## Fnbp4, Formin-binding protein 4, Mus musculus

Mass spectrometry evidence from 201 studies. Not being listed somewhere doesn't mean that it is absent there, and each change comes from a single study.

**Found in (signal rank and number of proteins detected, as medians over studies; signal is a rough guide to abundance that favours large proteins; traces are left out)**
Th17 cells — #520 of 6000 (1 study)
blood myeloid cells — #700 of 6000 (1 study)
activated splenocytes — #1400 of 5000 (1 study)
embryo head — #1800 of 7400 (1 study)
ML-1 cells — #1900 of 7000 (1 study)
KP-1 cells — #1400 of 3600 (1 study)
hepatoma cells — #2200 of 8600 (1 study)
KPK cells — #1400 of 3700 (1 study)
LLC cells — #1800 of 5500 (1 study)
lymph node T cells — #2100 of 7000 (1 study)
Th2 cells — #2200 of 7200 (2 studies, 2100 to 2300)
activated CD4+ T cells — #1800 of 4600 (2 studies, 1600 to 2000)
CGR8 cells — #2100 of 6000 (1 study)
pancreatic epithelial cells — #2100 of 5400 (1 study)
MIN6 cells — #2600 of 8300 (1 study)
B cells — #2200 of 6000 (3 studies, 1900 to 3100)
MH22a cells — #2300 of 6300 (1 study)
naive CD4+ T cells — #1900 of 3800 (3 studies, 1400 to 2100)
CD4+ T cells — #2600 of 7100 (7 studies, 1900 to 3300)
MutuDC cells — #2500 of 6400 (1 study)
induced regulatory T cells — #1900 of 3800 (1 study)
C2C12 cells — #2700 of 7200 (1 study)
activated B cells — #2800 of 7800 (2 studies, 2500 to 3000)
embryo — #2300 of 5400 (2 studies, 1700 to 2900)
mIMCD-3 cells — #2300 of 5100 (2 studies, 2200 to 2400)
muscle stem cells — #2700 of 6900 (1 study)
blood progenitor cells — #3000 of 8300 (1 study)
spleen T cells — #1900 of 3300 (1 study)
neocortex — #2400 of 5100 (1 study)
naive CD8+ T cells — #2300 of 4700 (2 studies, 2300 to 2400)
mast cells — #2700 of 6600 (1 study)
MII oocytes — #2500 of 5200 (2 studies, 2400 to 2500)
hepatocytes — #2800 of 6600 (3 studies, 2700 to 4000)
CD8+ T cells — #2800 of 6800 (10 studies, middle half 2400 to 3400)
natural killer cells — #2300 of 4600 (1 study)
T cells — #2900 of 6800 (2 studies)
posterior presomitic mesoderm — #3100 of 7400 (1 study)
thymus — #3200 of 7900 (2 studies)
cytotoxic T cells — #3000 of 6600 (5 studies, 2200 to 3400)
IMG microglial cells — #3200 of 7700 (2 studies, 2800 to 3700)
Neuro-2a cells — #3200 of 7200 (2 studies, 2100 to 4300)
ovary — #3100 of 6900 (2 studies, 2200 to 4000)
spleen B cells — #2900 of 5900 (2 studies, 2800 to 3000)
pancreatic cancer cells — #3200 of 7100 (1 study)
somites — #3300 of 7500 (1 study)
late 1-cell embryo — #2800 of 5200 (2 studies, 2700 to 2900)
bone marrow pro/pre-B cells — #2500 of 4200 (1 study)
immortalized bone marrow-derived macrophages — #2800 of 5400 (2 studies, 2600 to 3100)
embryonic stem cells — #2800 of 5100 (22 studies, middle half 2400 to 3200)
preMegE bone marrow progenitors — #2500 of 4200 (1 study)
anterior presomitic mesoderm — #3400 of 7500 (1 study)
intestinal crypts — #2500 of 4100 (1 study)
NIH-3T3 cells — #3200 of 6800 (3 studies, 3000 to 4000)
gastruloids — #2800 of 5000 (1 study)
preCFU-E bone marrow progenitors — #2600 of 4400 (1 study)
femur — #3100 of 6200 (1 study)
Ba/F3 cells — #2900 of 5300 (2 studies, 2900 to 3000)
bEnd.3 cells — #3000 of 5600 (1 study)
colon epithelial cells — #3300 of 6800 (3 studies, 3000 to 3500)
microglia — #3400 of 7000 (5 studies, 2500 to 3700)
late 2-cell embryo — #2900 of 5200 (2 studies, 2600 to 3300)
blastocyst — #2700 of 4400 (3 studies, 2100 to 2700)
NSC-34 cells — #3300 of 6300 (1 study)
E0771 cells — #3200 of 6000 (1 study)
head — #3100 of 5800 (1 study)
cortical neurons — #3300 of 6200 (4 studies, 2700 to 3800)
neuroblastoma tumor — #3800 of 8200 (2 studies, 3700 to 3800)
N9 microglia — #3300 of 6300 (1 study)
embryonic fibroblasts — #3400 of 6700 (13 studies, middle half 2600 to 4000)
pelvis — #3300 of 6100 (1 study)
retina — #3400 of 6800 (2 studies, 3200 to 3700)
lung fibroblasts — #3500 of 7100 (1 study)
spinal cord macrophages — #3900 of 8400 (1 study)
pluripotent stem cells — #3600 of 7000 (1 study)
B16 cells — #3200 of 5600 (1 study)
cortical neurons (Mus musculus with West Nile virus) — #3000 of 4800 (1 study)
pancreatic cancer organoids — #3100 of 5100 (1 study)
fibroblasts — #3500 of 6400 (2 studies, 2900 to 4100)
bone marrow-derived macrophages — #3600 of 6500 (3 studies, 2400 to 4400)
spleen — #3900 of 7800 (8 studies, middle half 3300 to 4100)
intestine — #3900 of 7800 (2 studies, 3000 to 4900)
BV-2 cells — #3500 of 6200 (3 studies, 1900 to 4800)
AML cells — #3300 of 5600 (1 study)
forebrain — #3900 of 7600 (1 study)
astrocytes — #3800 of 6800 (2 studies, 3600 to 3900)
colon epithelium (Mus musculus with Citrobacter rodentium) — #3600 of 6300 (1 study)
spermatogonia — #3900 of 7300 (1 study)
forearm bone — #3700 of 6400 (1 study)
retinal progenitor cells — #3200 of 4700 (1 study)
skin fibroblasts — #3400 of 5400 (1 study)
round spermatids — #3700 of 6100 (2 studies)
B16-F10 cells — #4100 of 7400 (1 study)
peritoneal exudate cells — #3300 of 4700 (1 study)
bone marrow — #4200 of 7600 (2 studies, 4100 to 4200)
marginal zone B cells — #3400 of 4900 (1 study)
splenic marginal zone B cells — #3400 of 4900 (1 study)
small intestine — #3500 of 5200 (1 study)
mini-oocytes — #3800 of 6000 (1 study)
RAW264.7 cells — #3800 of 6200 (1 study)
diaphragm — #3800 of 6100 (1 study)
liver sinusoidal endothelial cells — #4000 of 6500 (1 study)
J774A.1 cells — #3800 of 5900 (1 study)
spermatocytes — #4100 of 7000 (1 study)
tenocytes — #3900 of 6200 (1 study)
γδT17 cells — #3900 of 6100 (1 study)
large intestine — #4300 of 7300 (1 study)
spinal cord stem cell cultures — #4400 of 7700 (1 study)
BMA3.1A7 cells — #3800 of 5500 (1 study)
glomeruli — #5000 of 9700 (1 study)
peritoneal macrophages — #4200 of 6800 (1 study)
liver — #4500 of 7400 (10 studies, middle half 3200 to 5200)
cardiac outflow tract — #4100 of 6200 (1 study)
cortical astrocytes — #4400 of 6500 (1 study)
colon — #5300 of 8700 (2 studies, 4700 to 5900)
intestinal epithelial cells — #4800 of 7300 (1 study)
kidney — #5200 of 8200 (3 studies, 4900 to 6900)
lung — #5400 of 8800 (2 studies, 4500 to 6300)
striatum — #5500 of 8800 (1 study)
testis — #5500 of 8400 (3 studies, 4000 to 5700)
Hepa 1-6 cells — #5300 of 7800 (1 study)
kidney glomerulus — #5700 of 8800 (1 study)

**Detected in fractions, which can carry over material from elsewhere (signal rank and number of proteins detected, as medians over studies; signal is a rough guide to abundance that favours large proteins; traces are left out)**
C2C12 cells, nucleus — #750 of 5800 (1 study)
embryonic stem cells, nucleus — #1100 of 6700 (1 study)
embryonic stem cells, chromatin — #1200 of 6100 (2 studies, 760 to 1700)
embryonic stem cells, nuclear extract — #1100 of 3800 (1 study)
pluripotent stem cells, chromatin — #1300 of 5600 (1 study)

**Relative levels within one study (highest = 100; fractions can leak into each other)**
microglia 100, BV-2 cells 46, cultured microglia 13
fractions of neural stem cells: nucleus 100, whole 46, cytosol 40

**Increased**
blastocysts from C57BL/6J female x PWK/PhJ male mice, cultured in vitro from 8-cell embryos vs full-grown oocytes of C57BL/6J female mice | blastocyst vs full-grown oocyte | quantified only in Blastocyst (n=2)
EpCAM+ colonic epithelial cells sorted from distal colon of C57BL/6 mice | wild-type C. rodentium-attached cells (6 dpi) vs uninfected | 1.6x (n=3)
immortalised bone marrow-derived macrophages (iBMDM) from mice, control sgRNA | LPS (12 h) vs untreated | quantified only in WT LPS 12 h (n=4)
intestinal epithelial cells isolated from the colon of mice | wild-type Citrobacter rodentium infection vs uninfected | 1.5x (n=2)
livers of adult female mice after 24 h fasting | hepatocyte Tsc1 knockout with RagA GTP vs wild type | 1.6x (n=4)
liver of male C57BL/6J mice | cold (5 °C) vs thermoneutral (30 °C), 3 weeks | 1.6x (n=8)
allograft tumors of mouse melanoma cells grown in C57BL/6 mice | Ndufs4 knockout vs non-targeting control | 1.3x (n=4)

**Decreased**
brain of C57BL/6J mice | 4 weeks vs 1 week of age | 3.8x (n=9)
mouse embryonic fibroblasts and early iPSC colonies during reprogramming with Yamanaka factors | day 3 vs day 0 of reprogramming, wild-type | 1.5x (n=3)
mouse embryonic fibroblasts and early iPSC colonies during reprogramming with Yamanaka factors | day 3 vs day 0 of reprogramming, CYLD-deficient | 1.8x (n=3)
46C mouse embryonic stem cells | 2i + LIF medium vs serum + LIF medium | 1.5x (n=2)
kidney of C57BL/6J mice | 4 weeks vs 1 week of age | 3.1x (n=10)
quiescent primary lung fibroblasts from mice, grown to confluence in culture | 32 °C vs 37 °C, both in 350 mOsm/l medium | 1.3x (n=2)

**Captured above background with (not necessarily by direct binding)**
streptavidin pull-downs from mouse gastruloids expressing a p300 proximity-labelling fusion | biotin-labelled p300 proximity pull-down vs no-biotin control | quantified only in Plus biotin (n=3)
co-immunoprecipitations from mouse N2A cells expressing HA-tagged human SFPQ variants or empty vector | wild-type SFPQ pull-down vs empty vector | 2.2x (n=4)
co-immunoprecipitations from mouse N2A cells expressing HA-tagged human SFPQ variants or empty vector | altSFPQ pull-down vs empty vector | 2.1x (n=4)
streptavidin pull-downs of biotinylated proteins from S-phase synchronized mouse NIH3T3 cells | MCM2-TurboID pull-down vs control | quantified only in MCM2 (n=2)

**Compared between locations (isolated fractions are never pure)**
mouse neural stem cells | nucleus vs whole cell input | 2x higher (n=4)
mouse neural stem cells | nucleus vs cytosol | 2.2x higher (n=4)

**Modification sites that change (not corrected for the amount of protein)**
S120 phosphorylation (Q6ZQ03): mouse 3T3-L1 adipocytes differentiated in culture | chronic insulin vs untreated, both insulin-stimulated | 1.7x higher (n=4)
S19 phosphorylation (Q6ZQ03): mouse 3T3-L1 adipocytes differentiated in culture | chronic insulin vs untreated, both insulin-stimulated | 1.6x higher (n=4)
S435 phosphorylation (Q6ZQ03): mouse Ba/F3 pro-B cells expressing JAK2 | EPO vs untreated, wild-type JAK2 | 2x lower (n=4)
S435 phosphorylation (Q6ZQ03): mouse Ba/F3 pro-B cells expressing JAK2 | ruxolitinib and EPO vs EPO alone, wild-type JAK2 | 3.3x higher (n=4)
S435 phosphorylation (Q6ZQ03): mouse Ba/F3 cells expressing FLT3-ITD with the insertion in the juxtamembrane domain | quizartinib (24 h) vs untreated | 2.1x higher (n=4)
S440 phosphorylation (Q6ZQ03): mouse Ba/F3 pro-B cells expressing JAK2 | ruxolitinib and EPO vs EPO alone, wild-type JAK2 | 1.5x higher (n=4)
S440 phosphorylation (Q6ZQ03): mouse Ba/F3 pro-B cells expressing JAK2 V617F | Ybx1 shRNA knockdown vs non-targeting shRNA | 1.5x higher (n=4)
S443 phosphorylation (Q6ZQ03): mouse Ba/F3 pro-B cells expressing JAK2 | EPO vs untreated, wild-type JAK2 | 4x lower (n=4)
S443 phosphorylation (Q6ZQ03): mouse Ba/F3 pro-B cells expressing JAK2 | ruxolitinib and EPO vs EPO alone, wild-type JAK2 | 4.6x higher (n=4)
S472 phosphorylation (Q6ZQ03): mouse Ba/F3 pro-B cells expressing JAK2 | JAK2 V617F vs wild-type JAK2, both untreated | 3.6x lower (n=4)
S472 phosphorylation (Q6ZQ03): quiescent primary lung fibroblasts from mice, grown to confluence in culture | 450 mOsm/l medium vs 350 mOsm/l control, both at 37 °C | 1.7x higher (n=2)
S472 phosphorylation (Q6ZQ03): quiescent primary lung fibroblasts from mice, grown to confluence in culture | 32 °C vs 37 °C, both in 350 mOsm/l medium | 2.6x lower (n=2)
S507 phosphorylation (Q6ZQ03): mouse 3T3-L1 adipocytes differentiated in culture | chronic insulin vs untreated, both insulin-stimulated | 1.6x higher (n=4)
S507 phosphorylation (Q6ZQ03): mouse Ba/F3 pro-B cells expressing JAK2 | JAK2 V617F vs wild-type JAK2, both untreated | 10x lower (n=4)
S791 phosphorylation (Q6ZQ03): mouse 3T3-L1 adipocytes differentiated in culture | TNF vs untreated, both unstimulated | 3.1x higher (n=4)
S791 phosphorylation (Q6ZQ03): mouse Ba/F3 pro-B cells expressing JAK2 | JAK2 V617F vs wild-type JAK2, both untreated | quantified only in V617F untreated (n=4)
S791 phosphorylation (Q6ZQ03): mouse Ba/F3 pro-B cells expressing JAK2 | EPO vs untreated, wild-type JAK2 | quantified only in WT EPO (n=4)
S977 phosphorylation (Q6ZQ03): quiescent primary lung fibroblasts from mice, grown to confluence in culture | 450 mOsm/l medium vs 350 mOsm/l control, both at 37 °C | 1.4x higher (n=2)
S978 phosphorylation (Q6ZQ03): quiescent primary lung fibroblasts from mice, grown to confluence in culture | 450 mOsm/l medium vs 350 mOsm/l control, both at 37 °C | 1.5x higher (n=2)